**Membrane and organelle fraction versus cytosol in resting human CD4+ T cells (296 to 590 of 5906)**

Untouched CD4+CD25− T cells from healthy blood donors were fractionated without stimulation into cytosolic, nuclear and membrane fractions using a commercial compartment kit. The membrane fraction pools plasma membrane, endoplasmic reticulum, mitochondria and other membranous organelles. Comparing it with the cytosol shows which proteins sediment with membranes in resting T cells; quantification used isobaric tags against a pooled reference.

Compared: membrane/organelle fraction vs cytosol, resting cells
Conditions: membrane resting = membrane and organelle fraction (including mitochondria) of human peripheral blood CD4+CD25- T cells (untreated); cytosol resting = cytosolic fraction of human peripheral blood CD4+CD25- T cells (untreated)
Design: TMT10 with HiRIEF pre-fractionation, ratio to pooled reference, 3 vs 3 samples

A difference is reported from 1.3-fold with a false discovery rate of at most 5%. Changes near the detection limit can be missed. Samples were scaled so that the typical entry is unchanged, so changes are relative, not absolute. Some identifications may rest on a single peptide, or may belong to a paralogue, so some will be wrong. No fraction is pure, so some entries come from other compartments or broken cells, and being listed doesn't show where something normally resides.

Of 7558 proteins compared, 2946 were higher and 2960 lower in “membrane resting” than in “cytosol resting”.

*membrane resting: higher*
gene name	description	fold change	same direction in	q
NDUFB3	NADH dehydrogenase [ubiquinone] 1 beta subcomplex subunit 3	6.7x	3/3	0.0003
TRAF3IP3	TRAF3 interacting protein 3	6.7x	3/3	0.0005
SOAT1	sterol O-acyltransferase 1	6.7x	3/3	0.004
TMEM208	Transmembrane protein 208	6.6x	3/3	0.004
SSR3	signal sequence receptor subunit 3	6.6x	3/3	0.0004
OGDH	2-oxoglutarate dehydrogenase complex component E1	6.6x	3/3	0.001
FAM210B	Protein FAM210B, mitochondrial	6.6x	3/3	0.002
STT3B	Dolichyl-diphosphooligosaccharide--protein glycosyltransferase subunit STT3B	6.6x	3/3	0.0003
C18orf32	UPF0729 protein C18orf32	6.6x	3/3	0.0002
LETM1	Mitochondrial proton/calcium exchanger protein	6.6x	3/3	0.0003
GPAT3	Glycerol-3-phosphate acyltransferase 3	6.6x	3/3	0.0009
TIMM13	Mitochondrial import inner membrane translocase subunit Tim13	6.6x	3/3	0.0003
MRPS11	Small ribosomal subunit protein uS11m	6.5x	3/3	0.0004
PLPP6	Polyisoprenoid diphosphate/phosphate phosphohydrolase PLPP6	6.5x	3/3	0.0003
ECHS1	Enoyl-CoA hydratase, mitochondrial	6.5x	3/3	0.0002
NDUFS8	NADH dehydrogenase [ubiquinone] iron-sulfur protein 8, mitochondrial	6.5x	3/3	0.002
GIMAP2	GTPase IMAP family member 2	6.5x	3/3	0.0002
CYP51A1	Lanosterol 14-alpha demethylase	6.5x	3/3	0.0003
SDHC	Succinate dehydrogenase cytochrome b560 subunit, mitochondrial	6.5x	2/2	0.005
PTRH1	Peptidyl-tRNA hydrolase	6.5x	2/2	0.01
GSTK1	Glutathione S-transferase kappa 1	6.5x	3/3	0.0003
HERPUD2	Homocysteine-responsive endoplasmic reticulum-resident ubiquitin-like domain member 2 protein	6.5x	3/3	0.0002
CHP1	Calcineurin B homologous protein 1	6.5x	3/3	0.0002
ELOVL5	Very long chain fatty acid elongase 5	6.5x	3/3	0.0005
HNRNPR	Heterogeneous nuclear ribonucleoprotein R	6.5x	3/3	0.0004
CCDC90B	Coiled-coil domain-containing protein 90B, mitochondrial	6.5x	3/3	0.0002
C8orf82	UPF0598 protein C8orf82	6.4x	3/3	0.0002
LNPK	Endoplasmic reticulum junction formation protein lunapark	6.4x	3/3	0.0002
ACAT1	Acetyl-CoA acetyltransferase, mitochondrial	6.4x	3/3	0.0004
SEC61A1	Protein transport protein Sec61 subunit alpha isoform 1	6.4x	3/3	0.0004
ENSP00000387111.1		6.4x	3/3	0.0002
ACSF2	acyl-CoA synthetase family member 2	6.4x	3/3	0.0002
SCFD2	Sec1 family domain-containing protein 2	6.4x	3/3	0.0004
CPT2	Carnitine O-palmitoyltransferase 2, mitochondrial	6.3x	3/3	0.0003
BOLA3	BolA-like protein 3	6.3x	3/3	0.0002
SUCLG2	Succinate--CoA ligase [GDP-forming] subunit beta, mitochondrial	6.3x	3/3	0.0002
TMBIM6	transmembrane BAX inhibitor motif containing 6	6.3x	3/3	0.0003
AGPAT5	1-acyl-sn-glycerol-3-phosphate acyltransferase epsilon	6.3x	3/3	0.0002
FASTKD5	FAST kinase domain-containing protein 5, mitochondrial	6.3x	3/3	0.0004
ATP5G1	ATP synthase, H+ transporting, mitochondrial Fo complex subunit C1 (subunit 9)	6.3x	3/3	0.0002
AIFM1	apoptosis inducing factor, mitochondria associated 1	6.3x	3/3	0.0002
SLC37A4	solute carrier family 37 member 4	6.3x	2/2	0.02
ACAA2	3-ketoacyl-CoA thiolase, mitochondrial	6.3x	3/3	0.0002
PDHB	Pyruvate dehydrogenase E1 component subunit beta, mitochondrial	6.3x	3/3	0.0002
PLCH1	1-phosphatidylinositol 4,5-bisphosphate phosphodiesterase eta-1	6.3x	3/3	0.001
TXNRD2	thioredoxin reductase 2	6.3x	3/3	0.0002
HSD17B10	3-hydroxyacyl-CoA dehydrogenase type-2	6.3x	3/3	0.0002
PLGRKT	Plasminogen receptor (KT)	6.3x	3/3	0.0003
LPCAT3	Lysophospholipid acyltransferase 5	6.2x	3/3	0.0004
GHITM	Growth hormone-inducible transmembrane protein	6.2x	3/3	0.0002
CCDC127	Coiled-coil domain-containing protein 127	6.2x	3/3	0.0002
STT3A	Dolichyl-diphosphooligosaccharide--protein glycosyltransferase subunit STT3A	6.2x	3/3	0.0002
ALG6	ALG6, alpha-1,3-glucosyltransferase	6.2x	3/3	0.0004
GALNT2	Polypeptide N-acetylgalactosaminyltransferase 2	6.2x	3/3	0.0002
LYRM2	LYR motif containing 2	6.2x	2/2	0.0009
ACAA1	3-ketoacyl-CoA thiolase, peroxisomal	6.2x	3/3	0.0005
PNPLA7	Patatin-like phospholipase domain-containing protein 7	6.2x	2/2	0.001
SLC6A6	Sodium- and chloride-dependent taurine transporter	6.2x	3/3	0.002
COX7A2	cytochrome c oxidase subunit 7A2	6.1x	3/3	0.0002
ENDOD1	Endonuclease domain-containing 1 protein	6.1x	3/3	0.0002
FNDC3A	Fibronectin type-III domain-containing protein 3A	6.1x	3/3	0.0003
MRPS28	Small ribosomal subunit protein bS1m	6.1x	3/3	0.0002
MIPEP	Mitochondrial intermediate peptidase	6.1x	3/3	0.0006
SUN2	Sad1 and UNC84 domain containing 2	6.1x	2/2	0.001
CHDH	Choline dehydrogenase, mitochondrial	6.1x	2/2	0.006
SLC25A6	ADP/ATP translocase 3	6.1x	3/3	0.0002
TMED2	Transmembrane emp24 domain-containing protein 2	6.1x	3/3	0.0003
CHCHD6	MICOS complex subunit MIC25	6.1x	3/3	0.0003
SIRT3	NAD-dependent protein deacetylase sirtuin-3, mitochondrial	6x	3/3	0.0002
MDH2	Malate dehydrogenase, mitochondrial	6x	3/3	0.0002
ACAD9	Complex I assembly factor ACAD9, mitochondrial	6x	3/3	0.0002
FARS2	Phenylalanine--tRNA ligase, mitochondrial	6x	3/3	0.0002
BSCL2	BSCL2, seipin lipid droplet biogenesis associated	6x	2/2	0.009
VAPB	Vesicle-associated membrane protein-associated protein B/C	6x	3/3	0.0002
TMEM41B	Transmembrane protein 41B	6x	3/3	0.001
TRBV6-1	T cell receptor beta variable 6-1	6x	3/3	0.0002
SCARB2	Lysosome membrane protein 2	6x	3/3	0.0002
CRELD1	Protein disulfide isomerase CRELD1	6x	3/3	0.0002
FAM162A	family with sequence similarity 162 member A	6x	3/3	0.0004
MRPS5	Small ribosomal subunit protein uS5m	6x	3/3	0.0002
MAIP1	m-AAA protease-interacting protein 1, mitochondrial	6x	3/3	0.001
ALG5	Dolichyl-phosphate beta-glucosyltransferase	6x	3/3	0.0002
MCCC2	Methylcrotonoyl-CoA carboxylase beta chain, mitochondrial	5.9x	3/3	0.0002
FAHD1	Oxaloacetate tautomerase FAHD1, mitochondrial	5.9x	3/3	0.0003
TMEM223	Transmembrane protein 223	5.9x	3/3	0.001
KRTCAP2	Dolichyl-diphosphooligosaccharide--protein glycosyltransferase subunit KCP2	5.9x	2/2	0.04
COX5A	Cytochrome c oxidase subunit 5A, mitochondrial	5.9x	3/3	0.0002
FAM210A	family with sequence similarity 210 member A	5.9x	3/3	0.001
SELENOS	Selenoprotein S	5.9x	3/3	0.0003
RDH11	Retinol dehydrogenase 11	5.9x	3/3	0.0003
NDUFA10	NADH dehydrogenase [ubiquinone] 1 alpha subcomplex subunit 10, mitochondrial	5.9x	3/3	0.0002
EMC2	ER membrane protein complex subunit 2	5.9x	3/3	0.0002
NDUFB11	NADH dehydrogenase [ubiquinone] 1 beta subcomplex subunit 11, mitochondrial	5.9x	3/3	0.0002
B3GALT6	Beta-1,3-galactosyltransferase 6	5.9x	3/3	0.002
THEM6	Protein THEM6	5.8x	3/3	0.0005
ARL6IP5	PRA1 family protein 3	5.8x	3/3	0.0003
SLC25A15	Mitochondrial ornithine transporter 1	5.8x	3/3	0.004
ENSP00000440219.1		5.8x	3/3	0.0009
OTULINL	Inactive ubiquitin thioesterase OTULINL	5.8x	3/3	0.0006
C1GALT1	Glycoprotein-N-acetylgalactosamine 3-beta-galactosyltransferase 1	5.8x	3/3	0.0002
NNT	NAD(P) transhydrogenase, mitochondrial	5.8x	3/3	0.0003
PPM1K	protein phosphatase, Mg2+/Mn2+ dependent 1K	5.8x	3/3	0.0002
MRPL21	Large ribosomal subunit protein bL21m	5.8x	3/3	0.0002
SYNE2	spectrin repeat containing nuclear envelope protein 2	5.8x	2/2	0.001
NSDHL	Sterol-4-alpha-carboxylate 3-dehydrogenase, decarboxylating	5.8x	3/3	0.0003
LYRM1	LYR motif containing 1	5.8x	2/2	0.02
AGPAT3	1-acyl-sn-glycerol-3-phosphate acyltransferase gamma	5.8x	3/3	0.0004
TOR3A	Torsin-3A	5.8x	3/3	0.0005
YIPF5	Protein YIPF5	5.8x	3/3	0.0002
HSDL1	Inactive hydroxysteroid dehydrogenase-like protein 1	5.7x	3/3	0.0002
RETREG2	Reticulophagy regulator 2	5.7x	3/3	0.0003
TMEM175	Endosomal/lysosomal proton channel TMEM175	5.7x	3/3	0.001
GLS2	Glutaminase liver isoform, mitochondrial	5.7x	3/3	0.001
ARL6IP6	ADP-ribosylation factor-like protein 6-interacting protein 6	5.7x	3/3	0.002
SEL1L	Protein sel-1 homolog 1	5.7x	3/3	0.0002
PARL	Presenilin-associated rhomboid-like protein, mitochondrial	5.7x	3/3	0.002
CNNM3	Metal transporter CNNM3	5.7x	3/3	0.0003
CCDC58	coiled-coil domain containing 58	5.7x	3/3	0.001
TM9SF2	Transmembrane 9 superfamily member 2	5.7x	3/3	0.0002
MICOS13	MICOS complex subunit MIC13	5.7x	3/3	0.0002
TMEM97	transmembrane protein 97	5.7x	3/3	0.001
GLIPR1	Glioma pathogenesis-related protein 1	5.7x	3/3	0.0003
NCLN	BOS complex subunit NCLN	5.7x	3/3	0.0002
MRPL1	Large ribosomal subunit protein uL1m	5.7x	3/3	0.0003
DDRGK1	DDRGK domain-containing protein 1	5.7x	3/3	0.0002
ATP5PD	ATP synthase peripheral stalk subunit d, mitochondrial	5.7x	3/3	0.0002
MRPL35	Large ribosomal subunit protein bL35m	5.7x	3/3	0.0006
MRPS31	Small ribosomal subunit protein mS31	5.7x	3/3	0.0003
FASTKD1	FAST kinase domain-containing protein 1, mitochondrial	5.7x	3/3	0.0008
DOLPP1	Dolichyldiphosphatase 1	5.7x	3/3	0.0002
NDUFA4	Cytochrome c oxidase subunit NDUFA4	5.7x	3/3	0.0002
ACOX1	Peroxisomal acyl-coenzyme A oxidase 1	5.7x	3/3	0.0002
SLC5A3	Sodium/myo-inositol cotransporter	5.7x	3/3	0.003
PARP16	Protein mono-ADP-ribosyltransferase PARP16	5.6x	3/3	0.0002
MRPL42	mitochondrial ribosomal protein L42	5.6x	3/3	0.0002
TMEM186	Transmembrane protein 186	5.6x	3/3	0.0004
USE1	Vesicle transport protein USE1	5.6x	3/3	0.0004
GOLGA2	golgin A2	5.6x	3/3	0.0002
MTX2	Metaxin-2	5.6x	3/3	0.0004
BCAP29	B-cell receptor-associated protein 29	5.6x	3/3	0.0002
RABL3	Rab-like protein 3	5.6x	3/3	0.0008
NDUFAF7	Protein arginine methyltransferase NDUFAF7, mitochondrial	5.6x	3/3	0.0002
TFB1M	Dimethyladenosine transferase 1, mitochondrial	5.6x	3/3	0.002
DERL2	Derlin-2	5.6x	3/3	0.005
OSTC	Oligosaccharyltransferase complex subunit OSTC	5.6x	3/3	0.0006
TMED1	Transmembrane emp24 domain-containing protein 1	5.6x	3/3	0.001
GNPAT	Dihydroxyacetone phosphate acyltransferase	5.5x	3/3	0.0003

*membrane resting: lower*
gene name	protein	fold change	same direction in	q
ABHD14B	Putative protein-lysine deacylase ABHD14B	3.9x	3/3	0.0002
MYLK	Myosin light chain kinase, smooth muscle	3.9x	3/3	0.0003
TUBB4A	Tubulin beta-4A chain	3.9x	3/3	0.0002
CMPK1	UMP-CMP kinase	3.9x	3/3	0.0002
GGPS1	Geranylgeranyl pyrophosphate synthase	3.9x	3/3	0.0002
NUDT4	Diphosphoinositol polyphosphate phosphohydrolase 2	3.9x	3/3	0.0002
KCTD7	BTB/POZ domain-containing protein KCTD7	3.9x	3/3	0.0002
SSH3	Protein phosphatase Slingshot homolog 3	3.9x	3/3	0.0003
SH3BGRL2	SH3 domain-binding glutamic acid-rich-like protein 2	3.9x	2/2	0.001
PBDC1	Protein PBDC1	3.9x	3/3	0.0002
BLVRA	Biliverdin reductase A	3.9x	3/3	0.0002
TIPRL	TIP41-like protein	3.9x	3/3	0.0002
PFN1	Profilin-1	3.9x	3/3	0.0002
ATIC	Bifunctional purine biosynthesis protein ATIC	3.9x	3/3	0.0002
EIF2B1	Translation initiation factor eIF2B subunit alpha	3.9x	3/3	0.0002
ESD	S-formylglutathione hydrolase	3.9x	3/3	0.0002
CRLF3	Cytokine receptor-like factor 3	3.9x	3/3	0.0003
MMS19	MMS19 nucleotide excision repair protein homolog	3.8x	3/3	0.0002
PGK2	Phosphoglycerate kinase 2	3.8x	3/3	0.0002
SERPINB8	Serpin B8	3.8x	3/3	0.0002
ENO2	Gamma-enolase	3.8x	3/3	0.0002
GBP1	Guanylate-binding protein 1	3.8x	3/3	0.0002
WDSUB1	WD repeat, SAM and U-box domain-containing protein 1	3.8x	3/3	0.0008
GCN1	Stalled ribosome sensor GCN1	3.8x	3/3	0.0002
FLNA	Filamin-A	3.8x	3/3	0.0002
FCHSD1	F-BAR and double SH3 domains protein 1	3.8x	3/3	0.0002
CTU2	Cytoplasmic tRNA 2-thiolation protein 2	3.8x	3/3	0.0002
FBP1	Fructose-1,6-bisphosphatase 1	3.8x	3/3	0.0004
ADH5	Alcohol dehydrogenase class-3	3.8x	3/3	0.0002
C11orf68	UPF0696 protein C11orf68	3.8x	3/3	0.0003
PPP6R1	Serine/threonine-protein phosphatase 6 regulatory subunit 1	3.8x	3/3	0.0002
STMN2	stathmin 2	3.8x	3/3	0.001
HEMK2	Methyltransferase HEMK2	3.8x	2/2	0.0009
DPYD	Dihydropyrimidine dehydrogenase [NADP(+)]	3.8x	3/3	0.0002
BBS7	BBSome complex member BBS7	3.8x	3/3	0.0007
RBBP9	Serine hydrolase RBBP9	3.8x	3/3	0.0002
TUBB2A	Tubulin beta-2A chain	3.8x	3/3	0.0009
GSDMD	Gasdermin-D	3.8x	3/3	0.0003
GCLM	Glutamate--cysteine ligase regulatory subunit	3.8x	3/3	0.0002
YWHAQ	14-3-3 protein theta	3.8x	3/3	0.0002
PGP	Glycerol-3-phosphate phosphatase	3.8x	3/3	0.0002
GALK2	N-acetylgalactosamine kinase	3.8x	3/3	0.0002
SEPT7	septin 7	3.8x	3/3	0.0002
S100A6	S100 calcium binding protein A6	3.8x	3/3	0.0002
DBNL	Drebrin-like protein	3.8x	3/3	0.0002
LCP1	Plastin-2	3.8x	3/3	0.0002
PLS1	Plastin-1	3.8x	3/3	0.0002
GART	Trifunctional purine biosynthetic protein adenosine-3	3.8x	3/3	0.0002
PDCD4	Programmed cell death protein 4	3.8x	3/3	0.0002
TBCB	Tubulin-folding cofactor B	3.8x	3/3	0.0002
IPO9	Importin-9	3.8x	3/3	0.0002
PPIP5K1	diphosphoinositol pentakisphosphate kinase 1	3.8x	3/3	0.001
PEBP1	Phosphatidylethanolamine-binding protein 1	3.8x	3/3	0.0002
PREP	prolyl endopeptidase	3.8x	3/3	0.0002
RNPEP	Aminopeptidase B	3.8x	3/3	0.0002
CRIP1	Cysteine-rich protein 1	3.8x	3/3	0.0002
TUBE1	Tubulin epsilon chain	3.8x	3/3	0.0004
TBC1D13	TBC1 domain family member 13	3.8x	3/3	0.0003
XIRP1	Xin actin-binding repeat-containing protein 1	3.8x	2/2	0.001
IPO4	Importin-4	3.8x	3/3	0.0002
NEK9	Serine/threonine-protein kinase Nek9	3.7x	3/3	0.0002
ACACA	Acetyl-CoA carboxylase 1	3.7x	3/3	0.0002
VPS37B	Vacuolar protein sorting-associated protein 37B	3.7x	3/3	0.0002
NUDT3	Diphosphoinositol polyphosphate phosphohydrolase 1	3.7x	3/3	0.0002
CPPED1	Serine/threonine-protein phosphatase CPPED1	3.7x	3/3	0.0002
PIK3CB	Phosphatidylinositol 4,5-bisphosphate 3-kinase catalytic subunit beta isoform	3.7x	3/3	0.0002
PFDN5	Prefoldin subunit 5	3.7x	3/3	0.0002
PFKM	ATP-dependent 6-phosphofructokinase, muscle type	3.7x	3/3	0.0002
MAP2K2	Dual specificity mitogen-activated protein kinase kinase 2	3.7x	3/3	0.0002
PUDP	Pseudouridine-5'-phosphatase	3.7x	3/3	0.0004
ACAT2	Acetyl-CoA acetyltransferase, cytosolic	3.7x	3/3	0.0002
PDE6D	Retinal rod rhodopsin-sensitive cGMP 3',5'-cyclic phosphodiesterase subunit delta	3.7x	3/3	0.0003
MYO1F	myosin IF	3.7x	3/3	0.0002
DBI	Acyl-CoA-binding protein	3.7x	3/3	0.0002
HEBP2	Heme-binding protein 2	3.7x	3/3	0.0002
DLGAP4	Disks large-associated protein 4	3.7x	3/3	0.0002
NTMT1	N-terminal Xaa-Pro-Lys N-methyltransferase 1	3.7x	3/3	0.0003
ACAP2	Arf-GAP with coiled-coil, ANK repeat and PH domain-containing protein 2	3.7x	3/3	0.0002
GFUS	GDP-L-fucose synthase	3.7x	3/3	0.0002
CDV3	Protein CDV3 homolog	3.7x	3/3	0.0002
ANKRD44	Serine/threonine-protein phosphatase 6 regulatory ankyrin repeat subunit B	3.7x	3/3	0.0002
EFL1	Elongation factor-like GTPase 1	3.7x	3/3	0.0002
ZBTB8OS	zinc finger and BTB domain containing 8 opposite strand	3.7x	3/3	0.002
AKT3	RAC-gamma serine/threonine-protein kinase	3.7x	3/3	0.0002
SCRN3	Secernin-3	3.7x	3/3	0.0002
SH3BGRL3	SH3 domain-binding glutamic acid-rich-like protein 3	3.7x	3/3	0.0002
MAP3K3	mitogen-activated protein kinase kinase kinase 3	3.7x	3/3	0.0002
UNC45A	Protein unc-45 homolog A	3.7x	3/3	0.0002
STK17A	Serine/threonine-protein kinase 17A	3.7x	3/3	0.0002
LTN1	E3 ubiquitin-protein ligase listerin	3.7x	3/3	0.0002
GLTP	Glycolipid transfer protein	3.7x	3/3	0.0002
GPI	Glucose-6-phosphate isomerase	3.7x	3/3	0.0002
ABRAXAS2	BRISC complex subunit Abraxas 2	3.7x	3/3	0.0002
ADSL	adenylosuccinate lyase	3.7x	3/3	0.0002
TRADD	Tumor necrosis factor receptor type 1-associated DEATH domain protein	3.7x	3/3	0.0002
ATXN7L3B	Ataxin-7-like protein 3B	3.7x	3/3	0.0002
AHSA1	Activator of 90 kDa heat shock protein ATPase homolog 1	3.7x	3/3	0.0002
HARS1	Histidine--tRNA ligase, cytoplasmic	3.7x	3/3	0.0002
NAA25	N-alpha-acetyltransferase 25, NatB auxiliary subunit	3.7x	3/3	0.0002
HPRT1	Hypoxanthine-guanine phosphoribosyltransferase	3.7x	3/3	0.0002
RNF130	E3 ubiquitin-protein ligase RNF130	3.7x	3/3	0.0002
CASTOR2	Cytosolic arginine sensor for mTORC1 subunit 2	3.6x	2/2	0.001
IGBP1	Immunoglobulin-binding protein 1	3.6x	3/3	0.0002
CASP9	Caspase-9	3.6x	2/2	0.002
SERPINB1	Leukocyte elastase inhibitor	3.6x	3/3	0.0002
PGD	6-phosphogluconate dehydrogenase, decarboxylating	3.6x	3/3	0.0002
STMN1	Stathmin	3.6x	3/3	0.0002
FADD	FAS-associated death domain protein	3.6x	3/3	0.0002
NDRG2	NDRG family member 2	3.6x	3/3	0.0002
PRKCZ	protein kinase C zeta	3.6x	2/2	0.001
CHORDC1	Cysteine and histidine-rich domain-containing protein 1	3.6x	3/3	0.0002
PAFAH1B2	Platelet-activating factor acetylhydrolase IB subunit alpha2	3.6x	3/3	0.0003
SERPINB9	Serpin B9	3.6x	3/3	0.0002
UFSP1	UFM1-specific peptidase 1 (inactive)	3.6x	3/3	0.0003
DIAPH1	Protein diaphanous homolog 1	3.6x	3/3	0.0002
PDCD6IP	Programmed cell death 6-interacting protein	3.6x	3/3	0.0002
JPT1	Jupiter microtubule associated homolog 1	3.6x	3/3	0.0002
OLA1	Obg-like ATPase 1	3.6x	3/3	0.0002
CARS1	Cysteine--tRNA ligase, cytoplasmic	3.6x	3/3	0.0002
ARMT1	Damage-control phosphatase ARMT1	3.6x	3/3	0.0002
SARS1	Serine--tRNA ligase, cytoplasmic	3.6x	3/3	0.0002
NUDT16	U8 snoRNA-decapping enzyme	3.6x	3/3	0.0003
GIMAP7	GTPase IMAP family member 7	3.6x	3/3	0.0002
SEPT11	septin 11	3.6x	3/3	0.0002
PPA1	Inorganic pyrophosphatase	3.6x	3/3	0.0002
CPNE1	copine 1	3.6x	3/3	0.0002
OXSR1	Serine/threonine-protein kinase OSR1	3.6x	3/3	0.0002
PAICS	phosphoribosylaminoimidazole carboxylase	3.6x	3/3	0.0002
OPTN	Optineurin	3.6x	3/3	0.0002
GSN	Gelsolin	3.6x	3/3	0.0002
ITPA	Inosine triphosphate pyrophosphatase	3.6x	3/3	0.0004
GPHN	Gephyrin	3.6x	3/3	0.0002
PYGB	Glycogen phosphorylase, brain form	3.6x	3/3	0.0002
MIF	Macrophage migration inhibitory factor	3.6x	3/3	0.0002
SPAG9	C-Jun-amino-terminal kinase-interacting protein 4	3.6x	3/3	0.0002
DERA	Deoxyribose-phosphate aldolase	3.6x	3/3	0.0002
FAM118A	Protein FAM118A	3.6x	3/3	0.001
EIF4EBP3	Eukaryotic translation initiation factor 4E-binding protein 3	3.6x	3/3	0.0002
STK39	STE20/SPS1-related proline-alanine-rich protein kinase	3.6x	3/3	0.0003
DCK	Deoxycytidine kinase	3.6x	3/3	0.0002
PANK4	4'-phosphopantetheine phosphatase	3.6x	3/3	0.0002
EML2	Echinoderm microtubule-associated protein-like 2	3.6x	3/3	0.0002
XPO7	Exportin-7	3.6x	3/3	0.0002
RRM1	Ribonucleoside-diphosphate reductase large subunit	3.6x	3/3	0.0002
EIF4A1	Eukaryotic initiation factor 4A-I	3.6x	3/3	0.0002
FDPS	Farnesyl pyrophosphate synthase	3.6x	3/3	0.0002
PNP	Purine nucleoside phosphorylase	3.6x	3/3	0.0002
USP14	Ubiquitin carboxyl-terminal hydrolase 14	3.6x	3/3	0.0002